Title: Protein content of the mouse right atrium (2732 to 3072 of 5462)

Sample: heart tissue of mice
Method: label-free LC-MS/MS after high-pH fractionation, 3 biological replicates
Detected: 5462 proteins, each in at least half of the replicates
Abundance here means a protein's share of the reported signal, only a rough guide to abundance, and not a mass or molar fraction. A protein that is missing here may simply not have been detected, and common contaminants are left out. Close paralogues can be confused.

rank	gene name	accession	protein name	abundance (ppm)	found in
2732	Parp4	E9PYK3	Protein mono-ADP-ribosyltransferase PARP4	18	3/3
2733	Lamtor5	ENSMUSP00000129012	late endosomal/lysosomal adaptor, MAPK and MTOR activator 5	18	3/3
2734	Mrpl38	Q8K2M0	Large ribosomal subunit protein mL38	18	3/3
2735	Rcc2	Q8BK67	Protein RCC2	18	3/3
2736	Adprh	P54923	ADP-ribosylhydrolase ARH1	18	3/3
2737	Abraxas2	ENSMUSP00000081541	family with sequence similarity 175, member B	18	3/3
2738	Nt5e	Q61503	5'-nucleotidase	18	3/3
2739	Supt5h	O55201	Transcription elongation factor SPT5	18	3/3
2740	Sort1	Q6PHU5	Sortilin	18	3/3
2741	Timm21	Q8CCM6	Mitochondrial import inner membrane translocase subunit Tim21	18	3/3
2742	Ano10	Q8BH79	Anoctamin-10	18	3/3
2743	Nos3	P70313	Nitric oxide synthase 3	18	3/3
2744	Uros	P51163	Uroporphyrinogen-III synthase	18	3/3
2745	Smtnl2	Q8CI12	Smoothelin-like protein 2	18	3/3
2746	Lsm4	ENSMUSP00000034311	LSM4 homolog, U6 small nuclear RNA associated (S. cerevisiae)	18	3/3
2747	Zpr1	Q62384	Zinc finger protein ZPR1	17	3/3
2748	Fhl4	ENSMUSP00000050054	four and a half LIM domains 4	17	3/3
2749	Capn7	Q9R1S8	Calpain-7	17	3/3
2750	Rpa1	ENSMUSP00000000767	replication protein A1	17	3/3
2751	Hbs1l	ENSMUSP00000020153	Hbs1-like (S. cerevisiae)	17	3/3
2752	Zfr	O88532	Zinc finger RNA-binding protein	17	3/3
2753	Them4	Q3UUI3	Acyl-coenzyme A thioesterase THEM4	17	3/3
2754	Ube2i	ENSMUSP00000134169	ubiquitin-conjugating enzyme E2I	17	3/3
2755	Gp5	ENSMUSP00000051895	glycoprotein 5 (platelet)	17	3/3
2756	Oma1	Q9D8H7	Metalloendopeptidase OMA1, mitochondrial	17	3/3
2757	Trdn	E9Q9K5	Triadin	17	3/3
2758	Lsm8	Q6ZWM4	U6 snRNA-associated Sm-like protein LSm8	17	3/3
2759	Guf1	Q8C3X4	Translation factor Guf1, mitochondrial	17	3/3
2760	Skic8	Q9ERF3	Superkiller complex protein 8	17	3/3
2761	Pip4k2b	Q80XI4	Phosphatidylinositol 5-phosphate 4-kinase type-2 beta	17	3/3
2762	Snu13	Q9D0T1	NHP2-like protein 1	17	3/3
2763	Chtop	Q9CY57	Chromatin target of PRMT1 protein	17	3/3
2764	Alas1	Q8VC19	5-aminolevulinate synthase, non-specific, mitochondrial	17	3/3
2765	Ufsp2	Q99K23	Ufm1-specific protease 2	17	3/3
2766	Fbl	P35550	rRNA 2'-O-methyltransferase fibrillarin	17	3/3
2767	Mrpl40	Q9Z2Q5	Large ribosomal subunit protein mL40	17	3/3
2768	Cryzl1	Q921W4	Quinone oxidoreductase-like protein 1	17	3/3
2769	Pdia5	Q921X9	Protein disulfide-isomerase A5	17	3/3
2770	Prpsap1	ENSMUSP00000101999	phosphoribosyl pyrophosphate synthetase-associated protein 1	17	3/3
2771	Nasp	ENSMUSP00000030456	nuclear autoantigenic sperm protein (histone-binding)	17	3/3
2772	Smim20	ENSMUSP00000113019	small integral membrane protein 20	17	3/3
2773	Pde12	Q3TIU4	2',5'-phosphodiesterase 12	17	3/3
2774	Tnpo3	Q6P2B1	Transportin-3	17	3/3
2775	Trappc8	ENSMUSP00000025177	trafficking protein particle complex 8	17	3/3
2776	Cbr3	Q8K354	Carbonyl reductase [NADPH] 3	17	3/3
2777	H6pd	ENSMUSP00000030830	hexose-6-phosphate dehydrogenase (glucose 1-dehydrogenase)	17	3/3
2778	Mrpl14	Q9D1I6	Large ribosomal subunit protein uL14m	17	3/3
2779	Lrrc20	Q8CI70	Leucine-rich repeat-containing protein 20	17	3/3
2780	Nrp1	P97333	Neuropilin-1	17	3/3
2781	Aplp2	ENSMUSP00000072428	amyloid beta (A4) precursor-like protein 2	17	3/3
2782	Dip2b	Q3UH60	Disco-interacting protein 2 homolog B	17	3/3
2783	Shank3	Q4ACU6	SH3 and multiple ankyrin repeat domains protein 3	17	3/3
2784	Cutc	Q9D8X1	Copper homeostasis protein cutC homolog	17	3/3
2785	Fars2	Q99M01	Phenylalanine--tRNA ligase, mitochondrial	17	3/3
2786	Itpr1	P11881	Inositol 1,4,5-trisphosphate-gated calcium channel ITPR1	17	3/3
2787	Abcf3	Q8K268	ATP-binding cassette sub-family F member 3	17	3/3
2788	Pgrmc2	Q80UU9	Membrane-associated progesterone receptor component 2	17	3/3
2789	Umps	P13439	Uridine 5'-monophosphate synthase	17	3/3
2790	Stmn1	P54227	Stathmin	17	3/3
2791	Mapk12	O08911	Mitogen-activated protein kinase 12	17	3/3
2792	Naga	Q9QWR8	Alpha-N-acetylgalactosaminidase	17	3/3
2793	Mrps11	ENSMUSP00000032840	mitochondrial ribosomal protein S11	17	3/3
2794	Cemip2	Q5FWI3	Cell surface hyaluronidase	17	3/3
2795	Dnajc24	Q91ZF0	DnaJ homolog subfamily C member 24	17	3/3
2796	Mrpl19	Q9D338	Large ribosomal subunit protein bL19m	17	3/3
2797	Gpm6a	P35802	Neuronal membrane glycoprotein M6-a	17	3/3
2798	Abcf2	Q99LE6	ATP-binding cassette sub-family F member 2	17	3/3
2799	Smu1	Q3UKJ7	WD40 repeat-containing protein SMU1	17	3/3
2800	Gstt3	Q99L20	Glutathione S-transferase theta-3	17	3/3
2801	Gfus	P23591	GDP-L-fucose synthase	17	3/3
2802	Cox7a2l	ENSMUSP00000131584	cytochrome c oxidase subunit VIIa polypeptide 2-like	17	3/3
2803	Naa50	Q6PGB6	N-alpha-acetyltransferase 50	17	3/3
2804	Exoc8	Q6PGF7	Exocyst complex component 8	17	3/3
2805	Tmem263	Q9DAM7	Transmembrane protein 263	17	3/3
2806	Wipi1	Q8R3E3	WD repeat domain phosphoinositide-interacting protein 1	17	3/3
2807	Poglut3	G5E897	Protein O-glucosyltransferase 3	17	3/3
2808	Rilpl1	Q9JJC6	RILP-like protein 1	17	3/3
2809	Gng11	P61953	Guanine nucleotide-binding protein G(I)/G(S)/G(O) subunit gamma-11	17	3/3
2810	Ada	P03958	Adenosine deaminase	17	3/3
2811	Kcnj5	P48545	G protein-activated inward rectifier potassium channel 4	17	3/3
2812	Mtm1	ENSMUSP00000099040	X-linked myotubular myopathy gene 1	17	3/3
2813	Diablo	Q9JIQ3	Diablo IAP-binding mitochondrial protein	17	3/3
2814	Eri3	Q8C460	ERI1 exoribonuclease 3	17	3/3
2815	Arl6ip5	Q8R5J9	PRA1 family protein 3	17	3/3
2816	Phldb2	Q8K1N2	Pleckstrin homology-like domain family B member 2	17	3/3
2817	Pir	Q9D711	Pirin	16	3/3
2818	Pygl	Q9ET01	Glycogen phosphorylase, liver form	16	3/3
2819	Pkn1	P70268	Serine/threonine-protein kinase N1	16	3/3
2820	Mrpl17	Q9D8P4	Large ribosomal subunit protein bL17m	16	3/3
2821	Gatb	Q99JT1	Glutamyl-tRNA(Gln) amidotransferase subunit B, mitochondrial	16	3/3
2822	Irf2bp2	E9Q1P8	Interferon regulatory factor 2-binding protein 2	16	3/3
2823	Ctsh	P49935	Pro-cathepsin H	16	3/3
2824	Mrps25	Q9D125	Small ribosomal subunit protein mS25	16	3/3
2825	Mtrex	Q9CZU3	Exosome RNA helicase MTR4	16	3/3
2826	Rbm25	B2RY56	RNA-binding protein 25	16	3/3
2827	Triobp	Q99KW3	TRIO and F-actin-binding protein	16	3/3
2828	Skic2	Q6NZR5	Superkiller complex protein 2	16	3/3
2829	Tcerg1	Q8CGF7	Transcription elongation regulator 1	16	3/3
2830	Chpt1	ENSMUSP00000112708	choline phosphotransferase 1	16	3/3
2831	Fmo5	P97872	Flavin-containing monooxygenase 5	16	3/3
2832	Foxred1	Q3TQB2	FAD-dependent oxidoreductase domain-containing protein 1	16	3/3
2833	Synj1	ENSMUSP00000113308	synaptojanin 1	16	3/3
2834	Fkbp15	Q6P9Q6	FK506-binding protein 15	16	3/3
2835	Xirp2	Q4U4S6	Xin actin-binding repeat-containing protein 2	16	3/3
2836	Eif2b4	Q61749	Translation initiation factor eIF2B subunit delta	16	3/3
2837	Sub1	P11031	Activated RNA polymerase II transcriptional coactivator p15	16	3/3
2838	Srp9	P49962	Signal recognition particle 9 kDa protein	16	3/3
2839	Rprd1b	Q9CSU0	Regulation of nuclear pre-mRNA domain-containing protein 1B	16	3/3
2840	Epm2aip1	Q8VEH5	EPM2A-interacting protein 1	16	3/3
2841	Akap6	ENSMUSP00000093406	A kinase (PRKA) anchor protein 6	16	3/3
2842	Dnajc10	Q9DC23	DnaJ homolog subfamily C member 10	16	3/3
2843	Rps27	Q6ZWU9	Small ribosomal subunit protein eS27	16	3/3
2844	Gbp9	ENSMUSP00000031238	guanylate-binding protein 9	16	3/3
2845	Mapk8ip3	Q9ESN9	C-Jun-amino-terminal kinase-interacting protein 3	16	3/3
2846	Scn5a	ENSMUSP00000112838	sodium channel, voltage-gated, type V, alpha	16	3/3
2847	Tprg1l	Q9DBS2	Tumor protein p63-regulated gene 1-like protein	16	3/3
2848	Htatsf1	Q8BGC0	17S U2 SnRNP complex component HTATSF1	16	3/3
2849	Kif13b	ENSMUSP00000098041	kinesin family member 13B	16	3/3
2850	Vps35l	Q8BWQ6	VPS35 endosomal protein-sorting factor-like	16	3/3
2851	Wdfy1	E9Q4P1	WD repeat and FYVE domain-containing protein 1	16	3/3
2852	Ado	Q6PDY2	2-aminoethanethiol dioxygenase	16	3/3
2853	Emc8	O70378	ER membrane protein complex subunit 8	16	3/3
2854	Aldh16a1	ENSMUSP00000007977	aldehyde dehydrogenase 16 family, member A1	16	3/3
2855	Skic3	F8VPK0	Superkiller complex protein 3	16	3/3
2856	Cnpy3	Q9DAU1	Protein canopy homolog 3	16	3/3
2857	Nt5c1a	A3KFX0	Cytosolic 5'-nucleotidase 1A	16	3/3
2858	Impa2	Q91UZ5	Inositol monophosphatase 2	16	3/3
2859	Tsc22d4	Q9EQN3	TSC22 domain family protein 4	16	3/3
2860	Osbpl1a	Q91XL9	Oxysterol-binding protein-related protein 1	16	3/3
2861	Stim1	P70302	Stromal interaction molecule 1	16	3/3
2862	Galt	ENSMUSP00000081745	galactose-1-phosphate uridyl transferase	16	3/3
2863	Tra2b	P62996	Transformer-2 protein homolog beta	16	3/3
2864	Hmgb3	O54879	High mobility group protein B3	16	3/3
2865	Eps15	P42567	Epidermal growth factor receptor substrate 15	16	3/3
2866	Myzap	Q3UIJ9	Myocardial zonula adherens protein	16	3/3
2867	Csk	P41241	Tyrosine-protein kinase CSK	16	3/3
2868	Fdx2	Q9CPW2	Ferredoxin-2, mitochondrial	16	3/3
2869	Lancl2	Q9JJK2	LanC-like protein 2	16	3/3
2870	Coa6	Q8BGD8	Cytochrome c oxidase assembly factor 6 homolog	16	3/3
2871	Arl8a	Q8VEH3	ADP-ribosylation factor-like protein 8A	16	3/3
2872	Upk3b	ENSMUSP00000062312	uroplakin 3B	16	3/3
2873	Atad5	Q4QY64	ATPase family AAA domain-containing protein 5	16	2/3
2874	Mrps18b	Q99N84	Small ribosomal subunit protein mS40	16	3/3
2875	Lyz2	P08905	Lysozyme C-2	16	3/3
2876	Usp19	Q3UJD6	Ubiquitin carboxyl-terminal hydrolase 19	16	3/3
2877	Mrps14	Q9CR88	Small ribosomal subunit protein uS14m	16	3/3
2878	Vcam1	ENSMUSP00000029574	vascular cell adhesion molecule 1	16	3/3
2879	U2af1	Q9D883	Splicing factor U2AF 35 kDa subunit	16	3/3
2880	Dock1	Q8BUR4	Dedicator of cytokinesis protein 1	16	3/3
2881	Psme3	P61290	Proteasome activator complex subunit 3	16	3/3
2882	Hspbp1	Q99P31	Hsp70-binding protein 1	15	3/3
2883	Enoph1	Q8BGB7	Enolase-phosphatase E1	15	3/3
2884	Thtpa	Q8JZL3	Thiamine-triphosphatase	15	3/3
2885	Prrc1	Q3UPH1	Protein PRRC1	15	3/3
2886	Usp10	P52479	Ubiquitin carboxyl-terminal hydrolase 10	15	3/3
2887	Ngly1	Q9JI78	Peptide-N(4)-(N-acetyl-beta-glucosaminyl)asparagine amidase	15	3/3
2888	Timp3	P39876	Metalloproteinase inhibitor 3	15	3/3
2889	Vps16	ENSMUSP00000028900	vacuolar protein sorting 16 (yeast)	15	3/3
2890	Msln	ENSMUSP00000075279	mesothelin	15	3/3
2891	Otud6b	Q8K2H2	Deubiquitinase OTUD6B	15	3/3
2892	Crnkl1	P63154	Crooked neck-like protein 1	15	3/3
2893	Gpt	Q8QZR5	Alanine aminotransferase 1	15	3/3
2894	Mup3	ENSMUSP00000081579	major urinary protein 3	15	3/3
2895	Smarca4	Q3TKT4	SWI/SNF-related matrix-associated actin-dependent regulator of chromatin subfamily A member 4	15	3/3
2896	Xpnpep3	B7ZMP1	Xaa-Pro aminopeptidase 3	15	3/3
2897	Tefm	Q5SSK3	Transcription elongation factor, mitochondrial	15	3/3
2898	Rbm8a	Q9CWZ3	RNA-binding protein 8A	15	3/3
2899	Mcu	Q3UMR5	Calcium uniporter protein, mitochondrial	15	3/3
2900	Smarce1	O54941	SWI/SNF-related matrix-associated actin-dependent regulator of chromatin subfamily E member 1	15	3/3
2901	Mtor	Q9JLN9	Serine/threonine-protein kinase mTOR	15	3/3
2902	Lrrc57	ENSMUSP00000099555	leucine rich repeat containing 57	15	3/3
2903	Ppfibp1	Q8C8U0	Liprin-beta-1	15	3/3
2904	Fnta	Q61239	Protein farnesyltransferase/geranylgeranyltransferase type-1 subunit alpha	15	3/3
2905	Slit3	Q9WVB4	Slit homolog 3 protein	15	3/3
2906	Phf5a	P83870	PHD finger-like domain-containing protein 5A	15	3/3
2907	Atxn10	P28658	Ataxin-10	15	3/3
2908	Eps8	Q08509	Epidermal growth factor receptor kinase substrate 8	15	3/3
2909	Txnip	Q8BG60	Thioredoxin-interacting protein	15	3/3
2910	Ifitm3	Q9CQW9	Interferon-induced transmembrane protein 3	15	3/3
2911	Vamp8	ENSMUSP00000059501	vesicle-associated membrane protein 8	15	3/3
2912	Pitpnm2	Q6ZPQ6	Membrane-associated phosphatidylinositol transfer protein 2	15	2/3
2913	Ikbip	ENSMUSP00000020149	IKBKB interacting protein	15	3/3
2914	Abr	Q5SSL4	Active breakpoint cluster region-related protein	15	3/3
2915	Bles03	Q8VD62	UPF0696 protein C11orf68 homolog	15	3/3
2916	Snx9	Q91VH2	Sorting nexin-9	15	3/3
2917	Trappc6b	Q9D289	Trafficking protein particle complex subunit 6B	15	3/3
2918	Gdpd1	Q9CRY7	Lysophospholipase D GDPD1	15	3/3
2919	Cux1	ENSMUSP00000004097	cut-like homeobox 1	15	3/3
2920	Ntn1	O09118	Netrin-1	15	3/3
2921	Brk1	Q91VR8	Protein BRICK1	15	3/3
2922	Trim47	Q8C0E3	E3 ubiquitin-protein ligase TRIM47	15	3/3
2923	Oga	Q9EQQ9	Protein O-GlcNAcase	15	3/3
2924	Lsm2	ENSMUSP00000007266	LSM2 homolog, U6 small nuclear RNA associated (S. cerevisiae)	15	3/3
2925	Fkbp9	Q9Z247	Peptidyl-prolyl cis-trans isomerase FKBP9	15	3/3
2926	Kpna6	O35345	Importin subunit alpha-7	15	3/3
2927	Srm	Q64674	Spermidine synthase	15	3/3
2928	Insr	P15208	Insulin receptor	15	3/3
2929	Snrpa1	P57784	U2 small nuclear ribonucleoprotein A'	15	3/3
2930	Wdr26	Q8C6G8	WD repeat-containing protein 26	15	3/3
2931	Prrc2a	Q7TSC1	Protein PRRC2A	15	3/3
2932	Commd3	Q63829	COMM domain-containing protein 3	15	3/3
2933	Mrpl55	Q9CZ83	Large ribosomal subunit protein mL55	15	3/3
2934	Rgs10	Q9CQE5	Regulator of G-protein signaling 10	15	3/3
2935	Bloc1s5	Q8R015	Biogenesis of lysosome-related organelles complex 1 subunit 5	15	3/3
2936	Rbsn	Q80Y56	Rabenosyn-5	15	3/3
2937	D2hgdh	Q8CIM3	D-2-hydroxyglutarate dehydrogenase, mitochondrial	15	3/3
2938	Twsg1	Q9EP52	Twisted gastrulation protein homolog 1	15	3/3
2939	Mrpl20	Q9CQL4	Large ribosomal subunit protein bL20m	15	3/3
2940	Trim25	Q61510	E3 ubiquitin/ISG15 ligase TRIM25	15	3/3
2941	Ccdc171	E9Q1U1	Coiled-coil domain-containing protein 171	15	3/3
2942	Smcr8	Q3UMB5	Guanine nucleotide exchange protein SMCR8	15	3/3
2943	Rilp	Q5ND29	Rab-interacting lysosomal protein	15	3/3
2944	Tmed2	Q9R0Q3	Transmembrane emp24 domain-containing protein 2	15	3/3
2945	Selenom	Q8VHC3	Selenoprotein M	15	3/3
2946	Nudcd2	Q9CQ48	NudC domain-containing protein 2	15	3/3
2947	Ly6c1	P0CW02	Lymphocyte antigen 6C1	15	3/3
2948	Enpp6	Q8BGN3	Glycerophosphocholine cholinephosphodiesterase ENPP6	15	3/3
2949	Rimoc1	Q8BR90	RAB7A-interacting MON1-CCZ1 complex subunit 1	15	3/3
2950	Kcnq1	P97414	Potassium voltage-gated channel subfamily KQT member 1	15	3/3
2951	Dcun1d1	ENSMUSP00000113594	DCN1, defective in cullin neddylation 1, domain containing 1 (S. cerevisiae)	15	3/3
2952	Cbl	ENSMUSP00000041902	Casitas B-lineage lymphoma	15	3/3
2953	Lxn	P70202	Latexin	15	3/3
2954	Sik3	Q6P4S6	Serine/threonine-protein kinase SIK3	15	3/3
2955	Ociad2	Q9D8W7	OCIA domain-containing protein 2	15	3/3
2956	Rmnd1	Q8CI78	Required for meiotic nuclear division protein 1 homolog	15	3/3
2957	Syap1	Q9D5V6	Synapse-associated protein 1	15	3/3
2958	Arpp19	P56212	cAMP-regulated phosphoprotein 19	15	3/3
2959	Rida	P52760	2-iminobutanoate/2-iminopropanoate deaminase	15	3/3
2960	Pde5a	Q8CG03	cGMP-specific 3',5'-cyclic phosphodiesterase	15	3/3
2961	Ddx46	ENSMUSP00000133245	DEAD (Asp-Glu-Ala-Asp) box polypeptide 46	15	3/3
2962	Ogfr	Q99PG2	Opioid growth factor receptor	14	3/3
2963	Tamm41	ENSMUSP00000032461	TAM41, mitochondrial translocator assembly and maintenance protein, homolog (S. cerevisiae)	14	3/3
2964	Cyp2s1	Q9DBX6	Cytochrome P450 2S1	14	3/3
2965	Nudt12	Q9DCN1	NAD-capped RNA hydrolase NUDT12	14	3/3
2966	Rhag	Q9QUT0	Ammonium transporter Rh type A	14	3/3
2967	Anxa9	Q9JHQ0	Annexin A9	14	3/3
2968	Mrps24	Q9CQV5	Small ribosomal subunit protein uS3m	14	3/3
2969	Ddx21	Q9JIK5	Nucleolar RNA helicase 2	14	3/3
2970	Sdf2	Q9DCT5	Stromal cell-derived factor 2	14	3/3
2971	Wdr13	Q91V09	WD repeat-containing protein 13	14	3/3
2972	Lyve1	Q8BHC0	Lymphatic vessel endothelial hyaluronic acid receptor 1	14	3/3
2973	Ghitm	Q91VC9	Growth hormone-inducible transmembrane protein	14	3/3
2974	H2az2/H2az1	Q3THW5	Histone H2A.V	14	3/3
2975	Dnajc5	P60904	DnaJ homolog subfamily C member 5	14	3/3
2976	Mrpl18	Q9CQL5	Large ribosomal subunit protein uL18m	14	3/3
2977	Ssr4	Q62186	Translocon-associated protein subunit delta	14	3/3
2978	Hcls1	P49710	Hematopoietic lineage cell-specific protein	14	3/3
2979	Galnt2	Q6PB93	Polypeptide N-acetylgalactosaminyltransferase 2	14	3/3
2980	Mob1a/Mob1b	Q921Y0	MOB kinase activator 1A	14	3/3
2981	Akap13	ENSMUSP00000117686	A kinase (PRKA) anchor protein 13	14	3/3
2982	Scn7a	B1AYL1	Sodium channel protein type 7 subunit alpha	14	3/3
2983	Abcd1	P48410	ATP-binding cassette sub-family D member 1	14	3/3
2984	Cnnm3	Q32NY4	Metal transporter CNNM3	14	3/3
2985	Lrrc40	ENSMUSP00000071956	leucine rich repeat containing 40	14	3/3
2986	Src	P05480	Proto-oncogene tyrosine-protein kinase Src	14	3/3
2987	Septin4	P28661	Septin-4	14	3/3
2988	Man2b2	O54782	Epididymis-specific alpha-mannosidase	14	3/3
2989	Pef1	Q8BFY6	Peflin	14	3/3
2990	Mfap4	Q9D1H9	Microfibril-associated glycoprotein 4	14	2/3
2991	Eif4e3	Q9DBB5	Eukaryotic translation initiation factor 4E type 3	14	3/3
2992	Cpb2	Q9JHH6	Carboxypeptidase B2	14	3/3
2993	Gga1	Q8R0H9	ADP-ribosylation factor-binding protein GGA1	14	3/3
2994	Mrps16	Q9CPX7	Small ribosomal subunit protein bS16m	14	3/3
2995	Magoh	P61327	Protein mago nashi homolog	14	3/3
2996	Oxld1	Q9CR10	Oxidoreductase-like domain-containing protein 1	14	3/3
2997	Cnpy4	Q8BQ47	Protein canopy homolog 4	14	3/3
2998	Ubl5	Q9EPV8	Ubiquitin-like protein 5	14	3/3
2999	Sumo1	P63166	Small ubiquitin-related modifier 1	14	3/3
3000	Dhx30	Q99PU8	ATP-dependent RNA helicase DHX30	14	3/3
3001	Man2a1	P27046	Alpha-mannosidase 2	14	3/3
3002	Ergic3	Q9CQE7	Endoplasmic reticulum-Golgi intermediate compartment protein 3	14	3/3
3003	Stxbp2	Q64324	Syntaxin-binding protein 2	14	3/3
3004	Fcho2	Q3UQN2	F-BAR domain only protein 2	14	3/3
3005	Itm2b	O89051	Integral membrane protein 2B	14	3/3
3006	ENSMUSG00000049643	ENSMUSP00000066803	RIKEN cDNA 2310022A10 gene	14	3/3
3007	Ccdc6	D3YZP9	Coiled-coil domain-containing protein 6	14	3/3
3008	Apoc2	Q05020	Apolipoprotein C-II	14	3/3
3009	Slc44a1	Q6X893	Choline transporter-like protein 1	14	3/3
3010	Strn	O55106	Striatin	14	3/3
3011	Lsm12	Q9D0R8	Protein LSM12	14	3/3
3012	Esam	Q925F2	Endothelial cell-selective adhesion molecule	14	3/3
3013	Wdr7	Q920I9	WD repeat-containing protein 7	14	3/3
3014	Bst2	Q8R2Q8	Bone marrow stromal antigen 2	13	3/3
3015	Osbpl8	B9EJ86	Oxysterol-binding protein-related protein 8	13	3/3
3016	Sgce	O70258	Epsilon-sarcoglycan	13	3/3
3017	D3Ertd751e	Q8BGN2	UPF0462 protein C4orf33 homolog	13	3/3
3018	Tanc1	Q0VGY8	Protein TANC1	13	3/3
3019	Trappc3	O55013	Trafficking protein particle complex subunit 3	13	3/3
3020	Larp1	Q6ZQ58	La-related protein 1	13	3/3
3021	Clptm1	Q8VBZ3	Putative lipid scramblase CLPTM1	13	3/3
3022	Tns3	Q5SSZ5	Tensin-3	13	3/3
3023	Dnajb2	Q9QYI5	DnaJ homolog subfamily B member 2	13	3/3
3024	Chm	ENSMUSP00000026607	choroidermia	13	3/3
3025	S100a8	P27005	Protein S100-A8	13	3/3
3026	Rragc	Q99K70	Ras-related GTP-binding protein C	13	3/3
3027	Aldh1l1	Q8R0Y6	Cytosolic 10-formyltetrahydrofolate dehydrogenase	13	3/3
3028	Epn2	Q8CHU3	Epsin-2	13	3/3
3029	Asl	Q91YI0	Argininosuccinate lyase	13	3/3
3030	Pcolce	Q61398	Procollagen C-endopeptidase enhancer 1	13	3/3
3031	Prkaa1	Q5EG47	5'-AMP-activated protein kinase catalytic subunit alpha-1	13	3/3
3032	Sdhaf4	Q8BTE0	Succinate dehydrogenase assembly factor 4, mitochondrial	13	3/3
3033	Ass1	P16460	Argininosuccinate synthase	13	3/3
3034	Nudt9	Q8BVU5	ADP-ribose pyrophosphatase, mitochondrial	13	3/3
3035	Aifm2	Q8BUE4	Ferroptosis suppressor protein 1	13	3/3
3036	Ganc	ENSMUSP00000116898	glucosidase, alpha	13	3/3
3037	Emc7	Q9EP72	Endoplasmic reticulum membrane protein complex subunit 7	13	3/3
3038	Abi1	Q8CBW3	Abl interactor 1	13	3/3
3039	Gsk3a	Q2NL51	Glycogen synthase kinase-3 alpha	13	3/3
3040	Hspa13	Q8BM72	Heat shock 70 kDa protein 13	13	3/3
3041	Rela	Q04207	Transcription factor p65	13	3/3
3042	Elp1	Q7TT37	Elongator complex protein 1	13	3/3
3043	Pcsk1n	Q9QXV0	ProSAAS	13	3/3
3044	Ate1	Q9Z2A5	Arginyl-tRNA--protein transferase 1	13	3/3
3045	Slc25a10	Q9QZD8	Mitochondrial dicarboxylate carrier	13	3/3
3046	Hdgfl3	Q9JMG7	Hepatoma-derived growth factor-related protein 3	13	3/3
3047	Dnajc19	ENSMUSP00000011029	DnaJ (Hsp40) homolog, subfamily C, member 19	13	3/3
3048	Xpo7	ENSMUSP00000129504	exportin 7	13	3/3
3049	Nubpl	Q9CWD8	Iron-sulfur cluster transfer protein NUBPL	13	3/3
3050	Sh3gl1	Q62419	Endophilin-A2	13	3/3
3051	Nudt19	P11930	Acyl-coenzyme A diphosphatase NUDT19	13	3/3
3052	Clec3b	ENSMUSP00000026890	C-type lectin domain family 3, member b	13	3/3
3053	Elmo1	Q8BPU7	Engulfment and cell motility protein 1	13	3/3
3054	Trip12	G5E870	E3 ubiquitin-protein ligase TRIP12	13	3/3
3055	Srp14	P16254	Signal recognition particle 14 kDa protein	13	3/3
3056	Gm10273	ENSMUSP00000137366	predicted pseudogene 10273	13	3/3
3057	Cdk5rap3	Q99LM2	CDK5 regulatory subunit-associated protein 3	13	3/3
3058	Mt2	P02798	Metallothionein-2	13	3/3
3059	Rasa3	Q60790	Ras GTPase-activating protein 3	13	3/3
3060	Wdr48	Q8BH57	WD repeat-containing protein 48	13	3/3
3061	Zfand1	Q8BFR6	AN1-type zinc finger protein 1	13	3/3
3062	Kras	P32883	GTPase KRas	13	3/3
3063	Nup54	Q8BTS4	Nuclear pore complex protein Nup54	13	3/3
3064	Rfk	Q8CFV9	Riboflavin kinase	13	3/3
3065	Raph1	ENSMUSP00000121023	Ras association (RalGDS/AF-6) and pleckstrin homology domains 1	13	3/3
3066	Abhd12	Q99LR1	Lysophosphatidylserine lipase ABHD12	13	3/3
3067	Pde4a	O89084	3',5'-cyclic-AMP phosphodiesterase 4A	13	3/3
3068	Pkig	O70139	cAMP-dependent protein kinase inhibitor gamma	13	3/3
3069	Camk1d	Q8BW96	Calcium/calmodulin-dependent protein kinase type 1D	13	3/3
3070	Prp4k	Q61136	Serine/threonine-protein kinase PRP4 homolog	13	3/3
3071	Pdcd6	P12815	Programmed cell death protein 6	13	3/3
3072	Nisch	Q80TM9	Nischarin	13	3/3